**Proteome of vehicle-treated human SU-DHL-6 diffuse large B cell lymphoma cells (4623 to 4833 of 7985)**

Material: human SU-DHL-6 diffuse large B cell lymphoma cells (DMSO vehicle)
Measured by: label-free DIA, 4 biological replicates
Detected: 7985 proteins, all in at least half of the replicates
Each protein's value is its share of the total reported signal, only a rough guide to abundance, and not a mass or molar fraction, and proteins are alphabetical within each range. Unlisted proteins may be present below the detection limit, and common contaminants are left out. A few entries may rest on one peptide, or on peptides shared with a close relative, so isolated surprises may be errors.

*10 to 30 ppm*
ACAP3
AGPAT2
AHCYL2
AMMECR1
ANKRD40
ARHGAP5
ATG4B
ATP11C
BCL2L1
BLTP1
BRAT1
C1orf174
CBFA2T3
CBR4
CCPG1
CENPQ
CEP135
CGN
CHTF8
CKS2
CLEC14A
COG1
COQ5
COQ7
CRACR2A
DCAF12
DLG3
DNAAF5
DNAJB6
DNASE2
DNM1
DSCC1
DVL1
ECD
ENY2
EPHX1
EVL
FAM50B
FCF1
FNBP4
FUT8
GALK2
GATC
GBP4
GGA3
GSTCD
GTF2H4
GUSB
HIP1
HOOK3
INO80B
IPO13
JMY
KAT8
KBTBD2
KMT2A
LDAF1
LETMD1
LHPP
LIMS1
LRRC42
MAEA
MAFK
MAN1B1
MED14
MED16
MED30
MEF2A
MFGE8
Mgu
MID1IP1
MLLT1
MLYCD
MMS22L
MNAT1
MRPS10
MT-ND5
MTG2
MYB
MYCBP
NAF1
NDRG1
NF2
NIN
NSL1
NSUN6
NTAN1
ORC4
OSTM1
OXR1
PALM
PANK2
PCGF6
PDRG1
PIAS4
PIK3C2B
PISD
PLEKHG2
POP7
PPFIA3
PPP2R5A
PPP6R2
PRC1
PSMC3IP
PTBP2
RABAC1
RAD17
RAPGEF6
RBKS
RBM15B
RBM45
RCBTB2
RFX5
RSL24D1
RYBP
SCAF1
SCFD2
SCLY
SELENOK
SEMA4B
SGF29
SH2B1
SIPA1
SIRT2
SKIC2
SLC25A33
SLC39A1
SLC43A2
SLC7A6OS
SMTN
SNAPC1
SNX8
SPDL1
SPG7
SRCAP
STAG1
STRN4
STXBP5
SURF1
TADA3
TAF12
TENT4B
TFB1M
TGS1
TINF2
TLK1
TMEM35B
TP53I3
TPST1
TRPT1
TSC1
TSSC4
TTC19
TUBE1
TYW1
UGCG
USP25
VPS35L
VPS72
WDR45B
XYLB
ZC3H12D
ZC3H7B
ZFP36L1
ZMIZ2
ZNF385A
ZNF609
ZNF629
ZNF845
ZYG11B

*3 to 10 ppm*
ABAT
ACTR1B
AGAP2
ALDH1B1
ASB3
ATP11B
CDK7
CDK8
CENPH
CLEC11A
CLSTN3
CNIH4
COIL
CTU1
EIF2AK1
FAR1
FHIP2A
FYCO1
GCFC2
LCLAT1
LIMK2
MCUB
NCAPH2
PANX1
PCYOX1L
PHF2
RNF31
RNF41
RRM2B
SLC25A25
SSBP3
TAB2
TRMT10A
TRMT5
TRMU
TSPO
UBAC1
UPF3A
VWA8
ZBTB21
ZCRB1